# Proteins co-immunoprecipitated with anti-PER2 from wild-type versus Per1/2 knockout mouse liver nuclear extract

PER1 and PER2 are circadian repressors that assemble with CRY1/2 and casein kinase 1 delta into a large nuclear complex, which inhibits the CLOCK–BMAL1 activator. The same anti-PER2 antibody was applied to liver nuclear extracts from wild-type mice and from mice lacking both Per1 and Per2, each collected at ZT19. Because PER2 is missing from the knockout extract, proteins recovered only from wild-type extract are candidates for PER-dependent binding.

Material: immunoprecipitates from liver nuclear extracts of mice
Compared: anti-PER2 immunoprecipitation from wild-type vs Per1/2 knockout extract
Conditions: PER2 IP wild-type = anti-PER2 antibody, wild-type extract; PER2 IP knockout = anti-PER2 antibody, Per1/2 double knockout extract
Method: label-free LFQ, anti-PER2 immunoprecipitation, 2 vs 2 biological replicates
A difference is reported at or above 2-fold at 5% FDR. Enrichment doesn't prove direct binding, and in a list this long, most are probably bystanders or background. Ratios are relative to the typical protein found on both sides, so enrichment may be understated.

Of 453 proteins compared, 105 were enriched.

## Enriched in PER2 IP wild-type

| Symbol | Description | Fold change | Consistent replicates |
| --- | --- | --- | --- |
| Map4 | Microtubule-associated protein 4 | 10x | 2/2 |
| Sap130 | Histone deacetylase complex subunit SAP130 | 7.6x | 2/2 |
| Sin3b | Paired amphipathic helix protein Sin3b | 7.5x | 2/2 |
| Uchl5 | Ubiquitin carboxyl-terminal hydrolase isozyme L5 | 7.2x | 2/2 |
| Ino80c | INO80 complex subunit C | 7x | 2/2 |
| Hcfc1 | Host cell factor 1 | 6.7x | 2/2 |
| Ubn2 | Ubinuclein-2 | 6.2x | 2/2 |
| Kat14 | Cysteine-rich protein 2-binding protein | 6.2x | 2/2 |
| Sin3a | Paired amphipathic helix protein Sin3a | 5.4x | 2/2 |
| Ogt | UDP-N-acetylglucosamine--peptide N-acetylglucosaminyltransferase 110 kDa subunit | 5.4x | 2/2 |
| Jmjd1c | Probable JmjC domain-containing histone demethylation protein 2C | 4.9x | 2/2 |
| Zfp512b | Zinc finger protein 512B | 4.9x | 2/2 |
| Nfrkb | Nuclear factor related to kappa-B-binding protein | 4.7x | 2/2 |
| Cyb5r3 | NADH-cytochrome b5 reductase 3 | 4.7x | 2/2 |
| Nup35 | Nucleoporin NUP35 | 4.5x | 2/2 |
| Rbm33 | RNA-binding protein 33 | 4.4x | 2/2 |
| Yeats2 | YEATS domain-containing protein 2 | 4.4x | 2/2 |
| Hira | Protein HIRA | 4.3x | 2/2 |
| Zzz3 | ZZ-type zinc finger-containing protein 3 | 4.1x | 2/2 |
| Mbip | MAP3K12-binding inhibitory protein 1 | 4x | 2/2 |
| Rpl36a | Large ribosomal subunit protein eL42 | 4x | 2/2 |
| Map7 | Ensconsin | 4x | 2/2 |
| Adnp | Activity-dependent neuroprotector homeobox protein | 3.8x | 2/2 |
| Ino80e | INO80 complex subunit E | 3.7x | 2/2 |
| Epc2 | Enhancer of polycomb homolog 2 | 3.7x | 2/2 |
| Kansl3 | KAT8 regulatory NSL complex subunit 3 | 3.7x | 2/2 |
| Dmap1 | DNA methyltransferase 1-associated protein 1 | 3.7x | 2/2 |
| Yy1 | Transcriptional repressor protein YY1 | 3.7x | 2/2 |
| Cabin1 | Calcineurin-binding protein cabin-1 | 3.6x | 2/2 |
| Ep400 | E1A-binding protein p400 | 3.6x | 2/2 |
| Lmna | Prelamin-A/C | 3.6x | 2/2 |
| Actr8 | Actin-related protein 8 | 3.5x | 2/2 |
| Ino80 | Chromatin-remodeling ATPase INO80 | 3.4x | 2/2 |
| Wiz | Protein Wiz | 3.3x | 2/2 |
| Fcgr1 | High affinity immunoglobulin gamma Fc receptor I | 3.3x | 2/2 |
| Yeats4 | YEATS domain-containing protein 4 | 3.3x | 2/2 |
| Raver1 | Ribonucleoprotein PTB-binding 1 | 3.2x | 2/2 |
| Zfp217 | Zinc finger protein 217 | 3.1x | 2/2 |
| Mcrs1 | Microspherule protein 1 | 3.1x | 2/2 |
| Ubn1 | Ubinuclein-1 | 3.1x | 2/2 |
| Sec61a1 | Protein transport protein Sec61 subunit alpha isoform 1 | 3.1x | 2/2 |
| Ep300 | Histone acetyltransferase p300 | 3.1x | 2/2 |
| Dcaf1 | DDB1- and CUL4-associated factor 1 | 3.1x | 2/2 |
| Sfpq | Splicing factor, proline- and glutamine-rich | 3x | 2/2 |
| Setd1a | Histone-lysine N-methyltransferase SETD1A | 2.9x | 2/2 |
| Ncoa2 | Nuclear receptor coactivator 2 | 2.8x | 2/2 |
| Zscan26 | Zinc finger and SCAN domain-containing protein 26 | 2.7x | 2/2 |
| Eef1a1/Eef1a2 | Elongation factor 1-alpha 1 | 2.7x | 2/2 |
| Rpl24 | Large ribosomal subunit protein eL24 | 2.6x | 2/2 |
| Akap8 | A-kinase anchor protein 8 | 2.6x | 2/2 |
| Ruvbl1 | RuvB-like 1 | 2.6x | 2/2 |
| Trim28 | Transcription intermediary factor 1-beta | 2.5x | 2/2 |
| Csnk2b | Casein kinase II subunit beta | 2.4x | 2/2 |
| Kat5 | Histone acetyltransferase KAT5 | 2.4x | 2/2 |
| H1-3/H1-2 | Histone H1.3 | 2.3x | 2/2 |
| Nup214 | Nuclear pore complex protein Nup214 | 2.3x | 2/2 |
| Actr5 | Actin-related protein 5 | 2.3x | 2/2 |
| Slc27a5 | Long-chain fatty acid transport protein 5 | 2.3x | 2/2 |
| Trrap | Transformation/transcription domain-associated protein | 2.3x | 2/2 |
| Nono | Non-POU domain-containing octamer-binding protein | 2.3x | 2/2 |
| Ncor2 | Nuclear receptor corepressor 2 | 2.3x | 2/2 |
| Nelfb | Negative elongation factor B | 2.2x | 2/2 |
| Chtop | Chromatin target of PRMT1 protein | 2.2x | 2/2 |
| Ubr5 | E3 ubiquitin-protein ligase UBR5 | 2.2x | 2/2 |
| Rorc | Nuclear receptor ROR-gamma | 2.2x | 2/2 |
| Erh | Enhancer of rudimentary homolog | 2.2x | 2/2 |
| Nelfe | Negative elongation factor E | 2.1x | 2/2 |
| Sumo1 | Small ubiquitin-related modifier 1 | 2.1x | 2/2 |
| Polr2a | DNA-directed RNA polymerase II subunit RPB1 | 2.1x | 2/2 |
| Hsp90ab1 | Heat shock protein HSP 90-beta | 2.1x | 2/2 |
| Supt5h | Transcription elongation factor SPT5 | 2.1x | 2/2 |
| Hspa5 | Endoplasmic reticulum chaperone BiP | 2.1x | 2/2 |
| Isg20l2 | Interferon-stimulated 20 kDa exonuclease-like 2 | 2.1x | 2/2 |
| Chd8 | Chromodomain-helicase-DNA-binding protein 8 | 2x | 2/2 |
| Pspc1 | Paraspeckle component 1 | 2x | 2/2 |
| Gatad2b | Transcriptional repressor p66-beta | 2x | 2/2 |
| Polr2b | DNA-directed RNA polymerase II subunit RPB2 | 2x | 2/2 |
| Dido1 | Death-inducer obliterator 1 | 2x | 2/2 |
| Ruvbl2 | RuvB-like 2 | 2x | 2/2 |
| Zc3h14 | Zinc finger CCCH domain-containing protein 14 | 2x | 2/2 |
| Ranbp2 | E3 SUMO-protein ligase RanBP2 | 2x | 2/2 |
| Cpt1a | Carnitine O-palmitoyltransferase 1, liver isoform | 2x | 2/2 |
| Sap18 | Histone deacetylase complex subunit SAP18 | 2x | 2/2 |
| Zfr | Zinc finger RNA-binding protein | 2x | 2/2 |

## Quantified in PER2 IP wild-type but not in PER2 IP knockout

| Gene | Protein | Replicates detected |
| --- | --- | --- |
| Per2 | Period circadian protein homolog 2 | 2/2 |
| Cry2 | Cryptochrome-2 | 2/2 |
| Csnk1d | Casein kinase I isoform delta | 2/2 |
| Clock | Circadian locomoter output cycles protein kaput | 2/2 |
| Per1 | Period circadian protein homolog 1 | 2/2 |
| Bmal1 | Basic helix-loop-helix ARNT-like protein 1 | 2/2 |
| Cry1 | Cryptochrome-1 | 2/2 |
| Per3 | Period circadian protein homolog 3 | 2/2 |
| Ifi207 | Interferon activated gene 207 | 2/2 |
| Rbl2 | Retinoblastoma-like protein 2 | 2/2 |
| Ap2a2 | AP-2 complex subunit alpha-2 | 2/2 |
| Iglc2 | Ig lambda-2 chain C region | 2/2 |
| Csnk1e | Casein kinase I isoform epsilon | 2/2 |
| Kansl1 | KAT8 regulatory NSL complex subunit 1 | 2/2 |
| Dst | Dystonin | 2/2 |
| H1-5 | Histone H1.5 | 2/2 |
| Cipc | CLOCK-interacting pacemaker | 2/2 |
| Brd10 | Bromodomain containing 10 | 2/2 |
| Polr2c | DNA-directed RNA polymerase II subunit RPB3 | 2/2 |
| Psmd2 | 26S proteasome non-ATPase regulatory subunit 2 | 2/2 |
| Tdo2 | Tryptophan 2,3-dioxygenase | 2/2 |

PER1, PER2, PER3, CRY1, CRY2, CK1δ, CLOCK and BMAL1 were detected only in the wild-type precipitates, consistent with a PER–CRY–CK1δ repressor complex. Components of the SIN3–HDAC corepressor (SIN3A, SIN3B, SAP130) are also enriched, and this corepressor has been linked to PER-mediated repression. CLOCK and BMAL1 may be bound separately from the repressor complex rather than being integral members of it.